# Sus scrofa BTD (Biotinidase)

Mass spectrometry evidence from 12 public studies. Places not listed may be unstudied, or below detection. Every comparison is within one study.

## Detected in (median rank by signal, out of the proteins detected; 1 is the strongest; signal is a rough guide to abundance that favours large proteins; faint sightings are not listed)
* blood plasma; no. 85 of 1000 (1 study)
* cerebrospinal fluid; no. 240 of 740 (1 study)
* blood serum; no. 190 of 320 (1 study)
* fermented sausage (Sus scrofa with Lactococcus lactis); no. 1300 of 1900 (1 study)
* pituitary gland; no. 2700 of 6400 (1 study)
* right atrium; no. 3000 of 5200 (1 study)
* lung; no. 3400 of 6100 (1 study)
* longissimus dorsi muscle; no. 3300 of 5100 (1 study)
* pancreas; no. 4100 of 6900 (1 study)
* pancreatic ductal organoids; no. 4800 of 8300 (1 study)

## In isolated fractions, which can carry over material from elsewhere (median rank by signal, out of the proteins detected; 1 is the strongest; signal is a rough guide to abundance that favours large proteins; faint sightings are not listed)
* blood plasma, depleted of abundant proteins; no. 170 of 1100 (1 study)
* seminal plasma, extracellular vesicles; no. 500 of 1700 (1 study)

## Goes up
* 6 months vs 0 months old, large-body Lijiang pigs, in longissimus dorsi muscle of large-body Lijiang pigs: 2.3x (n=3)

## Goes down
* abdominal sepsis with early APRV vs sham laparotomy, in blood plasma of female Yorkshire pigs depleted of abundant proteins, 36 h into the experiment: 2x (n=4)